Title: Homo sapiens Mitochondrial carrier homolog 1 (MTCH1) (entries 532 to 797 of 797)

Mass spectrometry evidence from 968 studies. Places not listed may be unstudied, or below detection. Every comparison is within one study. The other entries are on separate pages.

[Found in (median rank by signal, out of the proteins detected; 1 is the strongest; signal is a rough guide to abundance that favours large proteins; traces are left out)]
  embryoid bodies; rank 4000 of 7200 (1 study)
  pericytes; rank 3800 of 6500 (1 study)
  KG-1 cells; rank 3700 of 6000 (1 study)
  LM3 cells; rank 3400 of 5300 (1 study)
  HCCLM3 cells; rank 3600 of 5800 (1 study)
  SET-2 cells; rank 3700 of 5900 (1 study)
  HFFF-TERT fibroblasts (Homo sapiens with human cytomegalovirus); rank 4100 of 7300 (1 study)
  bronchial epithelial cells; rank 3600 of 5500 (1 study)
  HaCaT cells (Homo sapiens with Human alphaherpesvirus 1); rank 3900 of 6600 (1 study)
  Ewing sarcoma xenograft tumors (Homo sapiens with Mus musculus); rank 3600 of 5600 (1 study)
  Mast97 cells; rank 4600 of 8700 (1 study)
  bronchial epithelial cells (Homo sapiens with Severe acute respiratory syndrome-related coronavirus); rank 3600 of 5400 (1 study)
  KCNR cells; rank 4600 of 8700 (1 study)
  SKM-1 cells; rank 3900 of 6000 (1 study)
  GP2d cells; rank 3900 of 6200 (1 study)
  AMO-1 cells; rank 3600 of 5300 (1 study)
  THP-1 macrophages (Homo sapiens with Vaccinia virus); rank 4200 of 7200 (1 study)
  ME-1 cells; rank 3800 of 5800 (1 study)
  HEL92.1.7 cells; rank 3800 of 5800 (1 study)
  NB4 cells; rank 3900 of 6000 (1 study)
  A-498 cells; rank 4300 of 7400 (1 study)
  U1 cells (Homo sapiens with Human immunodeficiency virus 1); rank 4100 of 6400 (1 study)
  LS1034 cells; rank 4500 of 7900 (1 study)
  PL-21 cells; rank 3800 of 5700 (1 study)
  bronchial epithelial cells (Homo sapiens with Severe acute respiratory syndrome coronavirus 2); rank 3700 of 5400 (1 study)
  ML-2 cells; rank 3900 of 5800 (1 study)
  UT-7 cells; rank 3900 of 5900 (1 study)
  RC-K8 cells; rank 4500 of 7800 (1 study)
  SNU-C5 cells (Homo sapiens with Escherichia coli); rank 4900 of 9100 (1 study)
  KM12L4a cells; rank 3900 of 5600 (1 study)
  OCI-AML3 cells; rank 4000 of 6000 (1 study)
  HFFF2 cells (Homo sapiens with Human betaherpesvirus 5); rank 4300 of 6800 (1 study)
  EOL-1 cells; rank 4000 of 5900 (1 study)
  HFFF2 cells; rank 4300 of 6700 (1 study)
  Ramos cells; rank 4300 of 6600 (3 studies, 2300 to 4300)
  Mono-Mac-6 cells; rank 4100 of 6000 (1 study)
  pericytes (Homo sapiens with Severe acute respiratory syndrome coronavirus 2); rank 4300 of 6500 (1 study)
  LM2 cells; rank 4600 of 7400 (1 study)
  SNU-C5 cells; rank 4700 of 8000 (1 study)
  RS4;11 cells; rank 4100 of 5800 (1 study)
  giant cell tumor of bone cells; rank 4500 of 7000 (1 study)
  PLB-985 cells; rank 4100 of 5900 (1 study)
  NALM-6 cells; rank 4900 of 8100 (1 study)
  pericytes (Homo sapiens with Human immunodeficiency virus 1 with Severe acute respiratory syndrome coronavirus 2); rank 4400 of 6500 (1 study)
  fibroblasts (Homo sapiens with Murine respirovirus); rank 4700 of 7300 (1 study)
  OPM-2 cells; rank 5000 of 8100 (1 study)
  MCF7 and T47D cells; rank 5100 of 7400 (1 study)
  Flp-In 293 cells; rank 5300 of 7700 (1 study)
  JJN-3 cells; rank 5800 of 8400 (1 study)

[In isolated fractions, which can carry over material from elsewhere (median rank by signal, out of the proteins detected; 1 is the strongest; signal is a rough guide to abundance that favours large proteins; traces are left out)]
  HCT116 cells, mitochondria; rank 190 of 2700 (1 study)
  NCI-H358 tumoroids, extracellular matrix extract; rank 210 of 2500 (1 study)
  dermal fibroblasts, extracellular matrix; rank 210 of 1400 (1 study)
  cerebral cortex, sarkosyl-insoluble fraction; rank 260 of 1800 (1 study)
  angular gyrus, Sarkosyl-soluble fraction; rank 400 of 4000 (1 study)
  lung adenocarcinoma cell lines, membranes; rank 330 of 2200 (1 study)
  substantia nigra, synaptosomes; rank 240 of 1100 (1 study)
  cerebral cortex, synaptoneurosomes; rank 550 of 5400 (1 study)
  U2OS cells, chromatin; rank 440 of 3100 (1 study)
  angular gyrus, sarkosyl-insoluble fraction; rank 710 of 7500 (1 study)
  glioblastoma cells, mitochondria-associated membranes; rank 710 of 7500 (1 study)
  middle frontal gyrus, membranes; rank 340 of 1700 (1 study)
  induced pluripotent stem cells, mitochondria-enriched membranes; rank 500 of 3300 (1 study)
  iPSC-derived cardiac fibroblast matrix, decellularized extracellular matrix; rank 660 of 5700 (1 study)
  HEK293 cells, mitochondria; rank 670 of 5600 (4 studies, 390 to 1500)
  retinal pigment epithelium, mitochondria-enriched fraction; rank 580 of 4100 (1 study)
  kidney tubulointerstitium, cellular fraction; rank 400 of 2000 (1 study)
  foreskin fibroblasts, nucleus; rank 610 of 4500 (1 study)
  pancreatic cancer cell lines, nucleus; rank 510 of 2800 (1 study)
  MIA PaCa-2 cells, cell surface; rank 360 of 1300 (1 study)
  HEK293T cells, mitochondria; rank 570 of 2800 (3 studies, 440 to 700)
  LNCaP cells, extracellular vesicles; rank 670 of 3800 (1 study)
  spinal cord, synaptoneurosomes; rank 850 of 5500 (1 study)
  U2OS cells, mitochondria; rank 540 of 2100 (1 study)
  cerebral cortex, microvessels; rank 940 of 6100 (1 study)
  HEK293F cells, nucleus; rank 870 of 5100 (1 study)
  PC-3 cells, membranes; rank 840 of 4600 (1 study)
  glomerulus, cellular fraction; rank 590 of 2300 (1 study)
  trophectoderm stem cells, nanovesicles; rank 570 of 2100 (1 study)
  T128 cells, cell surface; rank 660 of 2800 (1 study)
  umbilical vein endothelial cells, mitochondria; rank 690 of 2900 (1 study)
  HEK293T cells, microsomes; rank 1000 of 6400 (1 study)
  K562 cells, mitochondria insoluble fraction; rank 700 of 2700 (1 study)
  Caco-2 cells, membranes; rank 700 of 2600 (1 study)
  fetal cortex cerebroids, insoluble extracellular matrix fraction; rank 700 of 2500 (1 study)
  SHEP21N cells, membranes; rank 820 of 3200 (1 study)
  IMR-90 cells, insoluble fraction; rank 1300 of 7300 (1 study)
  NLF cells, plasma membrane; rank 1000 of 4300 (1 study)
  HCT116 cells, nucleus; rank 1100 of 4700 (1 study)
  PNT2 cells, membranes; rank 890 of 3000 (1 study)
  IMR-90 cells, soluble fraction; rank 1400 of 7100 (1 study)
  brain white matter, myelin; rank 1100 of 4600 (1 study)
  liver, microsomes; rank 1000 of 3800 (1 study)
  retina, RIPA buffer extract; rank 1100 of 4600 (1 study)
  engineered vascular tissue, ECM-enriched extract (guanidine); rank 1600 of 7800 (1 study)
  IMR-5 cells, plasma membrane; rank 1200 of 4500 (1 study)
  rhabdomyosarcoma cells, membranes; rank 1200 of 4500 (1 study)
  HEK293 cells, chromatin; rank 1300 of 4500 (1 study)
  SK-N-BE(2)-C cells, plasma membrane; rank 1300 of 4900 (1 study)
  engineered vascular tissue, soluble extract; rank 1800 of 8100 (1 study)

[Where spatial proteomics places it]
  mitochondrion; U2OS cells, NCI-H1568 cells, NCI-H1975 cells, NCI-H2009 cells, NCI-H727 cells, Flp-In 293 cells, MRC-5 cells, fibroblasts, HFFF2 cells, liver, HEK293 cells, SGBS adipocytes, THP-1 cells, iNeurons, A549 cells

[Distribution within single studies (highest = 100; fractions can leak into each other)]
  thyroid cancer cells 100, central nervous system cancer cell lines 84, upper aerodigestive tract cancer cell lines 78, biliary tract cancer cell lines 76, down to haematopoietic and lymphoid cancer cell lines 31
  HBMEC/ciB cells plasma membrane 100, hCMEC/D3 cells plasma membrane 81, HBMEC/ciB cells crude membranes 78, hCMEC/D3 cells crude membranes 49
  HCC1569 cells 100, HCC70 cells 64, BT-549 cells 64, HCC1187 cells 63, down to HCC1937 cells 51
  HCC1419 cells 100, BT-20 cells 61, MDA-MB-157 cells 60, MCF7 cells 49, down to CAL-51 cells 35
  HCC2157 cells 100, MDA-MB-231 cells 85, MDA-MB-468 cells 61, MDA-MB-453 cells 61, down to HCC1937 cells 39
  hepatocytes 100, hepatic stellate cells 28, Kupffer cells 22, liver sinusoidal endothelial cells 17
  induced pluripotent stem cells 100, HT-29 cells 70, RKO cells 8
  SH-4 cells 100, G-361 cells 90, RPMI-7951 cells 80, SK-MEL-3 cells 77, down to A375 cells 26
  COG-LL-355h cells 100, ALL-SIL cells 97, MOLT-4 cells 68, Kasumi-10 cells 65, down to MOLT-16 cells 27
  fractions of trophectoderm stem cells: nanovesicles 100
  U2OS cells 100, RPE1 cells 73, HEK293T cells 63, HCT116 cells 55
  SNU-182 cells 100, SNU-387 cells 79, PLC/PRF/5 cells 39, HepG2 cells 38, down to Hep3B cells 18
  NCI-H2030 cells 100, NCI-H1975 cells 79, MCF7 cells 77, Jurkat cells 61, down to BLM cells 25
  SW1990 cells 100, PANC-1 cells 99, HPAC cells 89, AsPC-1 cells 85, down to MIA PaCa-2 cells 23
  SNU-182 cells 100, SNU-387 cells 80, PLC/PRF/5 cells 39, HepG2 cells 38, down to Hep3B cells 18
  GIN8 cells membranes 100, astrocytes membranes 69, GIN31 cells membranes 45, GIN28 cells membranes 42
  KURAMOCHI cells 100, OVSAHO cells 74, CaOV3 cells 70, ES-2 cells 61, down to A2780 cells 18
  K562 cells 100, NOMO-1 cells 39, MOLM-16 cells 36
  fractions of HEK293T cells: microsomes 100, REEP5-positive ER membrane vesicles 17, whole 15
  fractions of MDA-MB-231 cells: motile vesicles 100, blebbisomes 62, large extracellular vesicles 37, small extracellular vesicles 1

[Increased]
  PRDX6 knockdown vs control siRNA — human A549 lung carcinoma cells — 2.3x (n=3)
  TGS1 knockdown vs control shRNA — human acute myeloid leukaemia cells — 1.8x (n=3)
  osteogenic induction for 14 days vs growth medium (day 0), mock control cells — human ASC/TERT1 adipose-derived mesenchymal stem cells carrying an empty vector — 2.5x (n=3)
  osteogenic induction for 14 days vs growth medium (day 0), control shRNA cells — human ASC/TERT1 adipose-derived mesenchymal stem cells carrying a control shRNA vector — 2.3x (n=3)
  adipogenic differentiation (14 days) vs undifferentiated — human bone marrow-derived mesenchymal stromal cells expanded in culture — 3.3x (n=5)
  BT-549 triple-negative breast cancer cells vs non-tumorigenic MCF-10A cells — human BT-549 breast cancer cells vs human MCF-10A breast epithelial cells — 1.8x (n=9)
  cortical organoids (IDMA medium) vs undifferentiated iPSCs — 10-week cortical organoids differentiated from human induced pluripotent stem cells vs human induced pluripotent stem cells (UCLiOO017-A-1 line) — 2.2x (n=3)
  cortical organoids (BrainPhys medium) vs undifferentiated iPSCs — 10-week cortical organoids differentiated from human induced pluripotent stem cells vs human induced pluripotent stem cells (UCLiOO017-A-1 line) — 2.3x (n=3)
  conversion into adipocyte-like cells vs non-converted fibroblasts — normal human dermal fibroblasts cultured in vitro — 1.9x (n=6)
  30 days of differentiation vs undifferentiated stem cells — human neocortex-derived neuroepithelial stem cell cultures — 2.5x (n=3)
  60 days of differentiation vs undifferentiated stem cells — human neocortex-derived neuroepithelial stem cell cultures — 3.1x (n=3)
  90 days of differentiation vs undifferentiated stem cells — human neocortex-derived neuroepithelial stem cell cultures — 3.5x (n=3)
  120 days of differentiation vs undifferentiated stem cells — human neocortex-derived neuroepithelial stem cell cultures — 3x (n=2)
  polychromatophilic stage vs late basophilic stage — FACS-sorted erythroid cells from in vitro differentiation of human CD34+ hematopoietic stem and progenitor cells — 2x (n=4)
  YRDC knockdown vs control knockdown, both in high threonine medium — human GSC456 glioblastoma stem cells — 1.5x (n=4)
  MRPS27 knockout vs wild type — human HEK293 cells — 1.8x (n=4)
  MFN2-FLAG re-expression vs MFN2 knockout — human HEK293 cells — 2.2x (n=5)
  hypoxia (1% O2, 1 week) vs normoxia (21% O2) — human HEK293 wild-type cells — 1.5x (n=3)
  simvastatin (25 µM, 48 h) vs vehicle control — human HepG2 cells — 2.1x (n=3, technical repeats)
  PSTK knockout vs wild type — human HT-1080 cells — 1.9x (n=5)
  PSTK knockout vs wild type, both treated with BSO — human HT-1080 cells — 1.9x (n=5)
  induced hepatocytes vs iPSCs, both control — induced hepatocytes differentiated from human iPSCs in culture vs human induced pluripotent stem cells — 2x (n=5)
  Torin vs untreated, in quintuple ER-phagy receptor knockout — day-12 induced neurons derived from human H9 embryonic stem cells — 1.4x (n=3)
  9 days of differentiation vs undifferentiated iPSCs — human iPSC-derived NGN2-induced glial-free excitatory neurons (igNeurons) differentiated from iPSCs — 2x (n=3)
  day 40 neurons vs undifferentiated iPSCs — human iPSC-derived NGN2-induced glial-free excitatory neurons (igNeurons) differentiated from iPSCs — 2.2x (n=3)
  day 7 of neuronal induction vs undifferentiated iPSCs — human iPSC-derived cells carrying doxycycline-inducible NGN2, cultured feeder-free — 1.7x (n=3)
  day 14 of neuronal induction vs undifferentiated iPSCs — human iPSC-derived cells carrying doxycycline-inducible NGN2, cultured feeder-free — 1.8x (n=3)
  day 7 of differentiation vs day 0 iPSCs — human Ff-I01 iPSCs differentiated into hepatocyte-like cells in 2D culture — 1.7x (n=3)
  day 9 of differentiation vs day 0 iPSCs — human Ff-I01 iPSCs differentiated into hepatocyte-like cells in 2D culture — 1.7x (n=3)
  day 11 of differentiation vs day 0 iPSCs — human Ff-I01 iPSCs differentiated into hepatocyte-like cells in 2D culture — 2x (n=3)
  day 13 of differentiation vs day 0 iPSCs — human Ff-I01 iPSCs differentiated into hepatocyte-like cells in 2D culture — 2.3x (n=3); this study has 2 more such comparisons
  apical-out suspension culture vs Matrigel culture, both in differentiation medium for 6 days — human jejunal enteroids derived from adult stem cells — 1.6x (n=4)
  PMA vs untreated, in SNORD127-inactivated cells — human K562 cells with SNORD127 gene inactivated — 1.7x (n=3)
  imatinib-resistant ImR vs parental K562, both drug-free — human K562 chronic myeloid leukemia cells and their imatinib-resistant derivative ImR — 1.5x (n=4)
  day 34 vs day 22 of differentiation — kidney organoids differentiated from human induced pluripotent stem cells — 1.8x (n=3)
  MALAT1 knockdown vs negative control — human LM3 hepatocellular carcinoma cells — 1.9x (n=3)
  compound T (48 h) vs DMSO — human LNCaP cells — 2.1x (n=3)
  day 15 of differentiation vs day 0, wild type — human LUHMES cells differentiated towards neurons in culture — 1.7x (n=3)
  TGF-β1 (10 days) vs untreated — human MCF10A cells — 1.5x (n=2)
  tamoxifen-resistant (TAMR) vs parental, both serum-starved and unstimulated — human MCF7 breast cancer cells — 2.3x (n=3)
  tamoxifen-resistant (TAMR) cells with 4-hydroxytamoxifen vs parental cells in normal medium — human MCF7 breast cancer cells — 2.1x (n=3)
  palbociclib (7 days) vs DMSO, in serum-containing medium — human MDA-MB-231 breast cancer cells — 1.4x (n=2)
  palbociclib (7 days) vs DMSO, serum-free medium for the last 24 h — human MDA-MB-231 breast cancer cells — 1.4x (n=3)
  actinomycin D (18 h) vs untreated — human MDA-MB-231 breast cancer cells — 1.8x (n=5)
  MDA-MB-231 triple-negative breast cancer cells vs non-tumorigenic MCF-10A cells — human MDA-MB-231 breast cancer cells vs human MCF-10A breast epithelial cells — 1.5x (n=9)
  radioresistant vs parental (radiosensitive) — human MDA-MB-231 triple-negative breast cancer cells — 1.6x (n=3)
  RMC-7977 (168 h) vs DMSO — human PANC-1 pancreatic cancer cells — 1.6x (n=3)
  JWJ-01-306 (5 days) vs DMSO — human pancreatic ductal adenocarcinoma cells — 1.6x (n=3)
  sotorasib plus JWJ-01-306 vs sotorasib alone (5 days) — human pancreatic ductal adenocarcinoma cells — 1.6x (n=3)
  500 nM brequinar (7 days) vs DMSO — human PaTu-8902 pancreatic cancer cells — 1.3x (n=3)
  5 uM brequinar (7 days) vs DMSO — human PaTu-8902 pancreatic cancer cells — 1.3x (n=3)
  5 uM brequinar (24 h) vs DMSO — human PaTu-8988T pancreatic cancer cells — 1.4x (n=3)
  compound T (48 h) vs DMSO — human PC3 cells — 1.5x (n=3)
  cisplatin-induced drug-resistant cells vs parental — single human PC3 prostate cancer cells — 1.9x (n=72)
  doxycycline-induced EWSR1-FLI1 knockdown vs untreated — human RD-ES Ewing sarcoma cells with doxycycline-inducible EWSR1-FLI1 shRNA — 1.5x (n=3)
  day 8 vs day 0 of neuronal induction, 2D culture — human ReNcell neural stem cells differentiated into neurons — 1.7x (n=2)
  day 18 vs day 0 of neuronal induction, 2D culture — human ReNcell neural stem cells differentiated into neurons — 1.6x (n=2)
  day 3 vs day 0 of neuronal induction, 3D culture — human ReNcell neural stem cells differentiated into neurons — 1.5x (n=2)
  day 8 vs day 0 of neuronal induction, 3D culture — human ReNcell neural stem cells differentiated into neurons — 1.5x (n=2)
  day 18 vs day 0 of neuronal induction, 3D culture — human ReNcell neural stem cells differentiated into neurons — 1.4x (n=2)
  enlarged cells vs contact-inhibited cells, both in palbociclib for 6 days — human RPE1 cells arrested in G1 with palbociclib — 1.4x (n=3)
  retinoic acid (7 days) vs vehicle — human SH-SY5Y neuroblastoma cells — quantified only in RA 7 d (n=3)
  differentiated vs undifferentiated, wild type — human SH-SY5Y neuroblastoma cells — 1.7x (n=3)
  heterozygous USP7 knockout vs wild type, undifferentiated — human SH-SY5Y neuroblastoma cells — 1.5x (n=3)
  FT671 vs DMSO, undifferentiated — human SH-SY5Y neuroblastoma cells — 1.9x (n=3)
  retinoic acid in 10% FBS for 6 days vs undifferentiated — human SH-SY5Y neuroblastoma cells — 2.7x (n=3)
  MZ1-resistant vs parental — human SUM159 breast cancer cells — 2.2x (n=4)
  Semliki Forest virus infection vs mock — human THP-1 cells — 3.2x (n=4)
  PMA-differentiated M0 macrophages vs undifferentiated THP-1 monocytes — PMA-differentiated human THP-1 macrophages vs human THP-1 cells — 4.6x (n=3)

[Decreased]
  22Rv1 prostate cancer cells vs benign RWPE-1 cells, both in MEM — human 22Rv1 prostate cancer cells vs human RWPE-1 benign prostate epithelial cells — 3.2x (n=3)
  EBV infection (2 days) vs uninfected — primary B cells isolated from human peripheral blood and cultured — 1.5x (n=3)
  EBV infection (4 days) vs uninfected — primary B cells isolated from human peripheral blood and cultured — 1.7x (n=3)
  EBV infection (7 days) vs uninfected — primary B cells isolated from human peripheral blood and cultured — 1.9x (n=3)
  EBV infection (14 days) vs uninfected — primary B cells isolated from human peripheral blood and cultured — 2x (n=3)
  gefitinib-resistant HCC827/GR vs parental HCC827 — human HCC827 lung adenocarcinoma cells — 1.7x (n=3)
  SMARCA4 knockdown vs control — human HDMB03 Group 3 medulloblastoma cells — 1.8x (n=4)
  HA-tagged Orf9b expression vs mock, in wild-type cells — human HEK293 cells grown on galactose medium — 2.5x (n=4)
  MFN2 knockout vs wild type — human HEK293 cells — 2.4x (n=5)
  HNF4A DNA-binding domain deletion vs wild type, at day 9 — hepatic progenitor cells (day 9 of differentiation) derived from human embryonic stem cells — 1.6x (n=4)
  HNF4A DNA-binding domain deletion vs wild type, at day 16 — immature hepatocytes (day 16 of differentiation) derived from human embryonic stem cells — 1.9x (n=4)
  pro-fibrotic conditions (no bFGF, higher seeding density) vs control (bFGF) — decellularized extracellular matrix deposited by iPSC-derived cardiac fibroblasts — 2.4x (n=3)
  passage 0 vs day 17 of differentiation — human induced pluripotent stem cells differentiated into keratinocytes in culture — 1.6x (n=5)
  chronic BRAF-inhibitor resistant vs parental, both DMSO-treated — human K029A melanoma cells — 2.8x (n=3)
  CDS2 knockout vs control sgRNA — human K562 leukemia cells — 2x (n=4)
  LNCaP prostate cancer cells vs benign RWPE-1 cells, both in MEM — human LNCaP prostate cancer cells vs human RWPE-1 benign prostate epithelial cells — 2.8x (n=3)
  lung tumor vs normal tumor-adjacent tissue — lung tissue of non-small cell lung cancer patients — 1.6x (n=25)
  doxycycline-induced CDS2 knockout vs DMSO vehicle — human MP41 uveal melanoma cells expressing Cas9 with a doxycycline-inducible CDS2 sgRNA — 1.8x (n=3)
  DNMT3L knockout vs wild type — chromatin-enriched fraction of human H9 naive pluripotent stem cells — 1.8x (n=3)
  CDS2 knockout vs control sgRNA — human NCI-H2030 lung cancer cells — 1.7x (n=4)
  doxycycline-induced CDS2 knockout vs DMSO vehicle — human OMM2.5 uveal melanoma cells expressing Cas9 with a doxycycline-inducible CDS2 sgRNA — 1.9x (n=3)
  CDS2 knockout vs control sgRNA — human SK-MEL-2 melanoma cells — 2.4x (n=4)
  periprosthetic joint infection vs non-infectious arthroplasty failure — sonicate fluid from arthroplasty components removed at revision surgery from people — 1.8x (n=24)
  reconditioning with whole blood vs decellularized — tissue-engineered human veins — 1.6x (n=15)

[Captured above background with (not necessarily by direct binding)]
  FLAG-PLIN5 pull-down vs FLAG-β-Gal pull-down — anti-FLAG pull-downs from human AC16 cardiomyocytes — 5.3x (n=3)
  FLAG-PLIN5(Δ461-463) pull-down vs FLAG-β-Gal pull-down — anti-FLAG pull-downs from human AC16 cardiomyocytes — 2.4x (n=3)
  RP11-433J24.5 microprotein pull-down vs FLAG control — anti-FLAG pull-downs from human cells expressing FLAG-tagged constructs — quantified only in RP11-433J24.5 bait (n=3)
  NDUFA9 pull-down vs mitochondrial-targeted control, empty vector, DMSO — streptavidin pull-downs of mitochondrial fractions from human cultured cells expressing TurboID (BF) fusions — 2.2x (n=3)
  TXNDC15-GFP pull-down vs control IP — GFP pull-downs from human cultured epithelial cells — 5.9x (n=2)
  x-alk-IAA probe with UV vs without UV — neutravidin pull-downs of clicked probe-labeled proteins from human epithelial cancer cells — quantified only in x-alk-IAA UV (n=4)
  wild-type envelope pull-down vs control pull-down — anti-FLAG pull-downs from human HaCaT keratinocytes expressing FLAG-tagged dengue virus envelope protein — 8.4x (n=3)
  E273T envelope pull-down vs control pull-down — anti-FLAG pull-downs from human HaCaT keratinocytes expressing FLAG-tagged dengue virus envelope protein — 9.2x (n=3)
  GFP-METTL9 pull-down vs GFP alone — GFP-Trap pull-downs from human HEK-293 T-REx Flp-In cells — 4.5x (n=3)
  SH-SZT2 pull-down (starved) vs SH-GFP pull-down — anti-Strep pull-downs from human HEK293 Flp-In T-REx cells inducibly expressing SH-tagged bait — quantified only in SZT2 starved (n=6)
  FLAG-RhoA induced with doxycycline vs no doxycycline — anti-FLAG pull-downs from human HEK293 cells stably expressing Gαq with doxycycline-inducible FLAG-RhoA — 2x (n=3)
  GFP-Scribble pull-down vs GFP alone — anti-GFP pull-downs from human HEK293 cells transfected with GFP or GFP-Scribble — quantified only in GFP-Scribble (n=3)
  FLAG-TOM20 pull-down vs control pull-down — anti-FLAG pull-downs of mitochondria from human HEK293 Flp-In T-REx cells — 13x (n=4)
  ALFA-calnexin pull-down vs empty vector pull-down — anti-ALFA pull-downs from human HEK293T CNX knockout cells — quantified only in ALFA-CNX (n=3)
  Flag-p62 pull-down vs empty vector pull-down — anti-Flag pull-downs from human HEK293T cells — quantified only in Flag-p62 (n=3)
  TOMM22-FLAG pull-down vs empty vector control — anti-FLAG pull-downs from mitochondria of human HEK293T cells — 9.3x (n=3)
  TOMM22-FLAG pull-down vs empty vector pull-down, both after tBu-PhoX crosslinking — anti-FLAG pull-downs from mitochondria of human HEK293T cells — 74x (n=5)
  MCP-BEL1-VP16x2 pull-down vs unfused MCP pull-down — anti-FLAG pull-downs from human HEK293T cells expressing dCas9 and a CXCR4-targeting gRNA — quantified only in BEL1-VP16x2 (n=4)
  MCP-VP16x2-BEL1 pull-down vs unfused MCP pull-down — anti-FLAG pull-downs from human HEK293T cells expressing dCas9 and a CXCR4-targeting gRNA — quantified only in VP16x2-BEL1 (n=4)
  AFG3L2-His pull-down vs cells without His-tagged bait — anti-His pull-downs from human HEK293T Flp-In T-REx cells after DSP cross-linking and digitonin lysis — 3.1x (n=4)
  AFG3L2 E408Q-His pull-down vs cells without His-tagged bait — anti-His pull-downs from human HEK293T Flp-In T-REx cells after DSP cross-linking and digitonin lysis — 2.7x (n=4)
  673A-Ald probe pull-down vs DMSO no-probe control — streptavidin pull-downs from human cells with doxycycline-induced NRAS Q61R expression after 14 days of senescence induction — 7.4x (n=4)
  673A-MA probe pull-down vs DMSO no-probe control — streptavidin pull-downs from human cells with doxycycline-induced NRAS Q61R expression after 14 days of senescence induction — 17x (n=4)
  probe 2 vs Navtemadlin alone without probe — streptavidin-enriched proteins from human SJSA-1 cells photo-crosslinked with clickable probes — quantified only in Probe 2 (n=4)
  APEX2-ULK1-K46I vs APEX2 alone, both tethered to mitochondria — APEX2 proximity-labelling streptavidin pull-downs from human U2OS Flp-In T-REx cells expressing mitochondria-anchored FRB-FIS1 — 4.7x (n=3)

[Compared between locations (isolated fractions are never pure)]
  embryonal carcinoma cells vs foreskin fibroblasts — Homo sapiens — 1.9x lower (n=3)
  late vs early endosomes, infected without amphotericin B — Homo sapiens A549 cells — 2.4x lower (n=3)
  primary adipocytes vs stromal vascular fraction — Homo sapiens — 1.7x higher (n=7)
  density fraction 4 (endo-lysosomal-enriched EVs) vs fraction 1 (plasma membrane-enriched EVs) — extracellular vesicles isolated by density gradient from postmortem brain tissue of individuals with Alzheimer's disease — 3.8x higher (n=8)
  density fraction 7 (mitochondria-enriched EVs) vs fraction 4 (endo-lysosomal-enriched EVs) — extracellular vesicles isolated by density gradient from postmortem brain tissue of individuals with Alzheimer's disease — 7.5x higher (n=8)
  density fraction 8 vs fraction 1 — extracellular vesicles isolated by density gradient from postmortem brain tissue of individuals with Alzheimer's disease — 61x higher (n=5)
  membrane/organelle fraction vs cytosol, resting cells — Homo sapiens CD4+ T cells — 3.3x higher (n=3)
  fibroblastic foci vs IPF alveoli — laser-capture microdissected formalin-fixed lung tissue from humans — 2.2x lower (n=12)
  nuclear vs cytoplasmic fraction, mock-infected — Homo sapiens foreskin fibroblasts — 4.8x higher (n=3)
  plasma membrane vs crude membrane in hCMEC/D3 cells — Homo sapiens hCMEC/D3 cells — 1.5x higher (n=3)
  HCT116 vs HCT15 cells, both with BSA vehicle — Homo sapiens — 1.9x higher (n=6)
  nuclear fraction vs cytoplasmic fraction — Homo sapiens HEK293F cells — 8.8x higher (n=4)
  microsomes vs cell lysate — human HEK293T cells expressing cleavable epitope-tagged REEP5 — 6.3x higher (n=3)
  hepatic stellate cells vs hepatocytes — Homo sapiens — 3.2x lower (n=3)
  HT-29 cells vs iPSCs — Homo sapiens — 1.4x lower (n=3)
  HUVECs vs iPSCs — Homo sapiens — 1.6x lower (n=3)
  KURAMOCHI vs NIHOVCAR3 cells — Homo sapiens — 1.7x higher (n=6)
  liver sinusoidal endothelial cells vs hepatocytes — Homo sapiens — 5.9x lower (n=3)
  MoVes vs small EVs — extracellular vesicles from human MDA-MB-231 breast cancer cells — 290x higher (n=3)
  hSYN1::dTomato+ neurons vs SOX2::EGFP+ progenitors at day 40 — Homo sapiens — 1.7x higher (n=3)
  hSYN1::dTomato+ neurons vs SOX2::EGFP+ progenitors at day 60 — Homo sapiens — 1.4x higher (n=3)
  islets vs exocrine tissue, non-pregnant — Homo sapiens — 1.9x higher (n=6)
  PC3 vs 22RV1 cells, both vehicle controls in full medium — Homo sapiens — 3.1x higher (n=2)
  RKO cells vs iPSCs — Homo sapiens — 12x lower (n=3)
  fibroblast-like synoviocytes vs mesenchymal stromal cells — Homo sapiens — 3.5x higher (n=5)
  extruded nanovesicles vs whole cell lysate — Homo sapiens trophectoderm stem cells — quantified only in Extruded NVs (n=5)

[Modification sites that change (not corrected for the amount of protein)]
  S381 phosphorylation (Q9NZJ7): 10% serum (10 min) vs untreated — human cardiac myocytes (HCM) in culture — 11x lower (n=4)
  S4 phosphorylation (Q9NZJ7): tamoxifen-resistant (TAMR) vs parental, both serum-starved and unstimulated — human MCF7 breast cancer cells — 3.4x higher (n=3)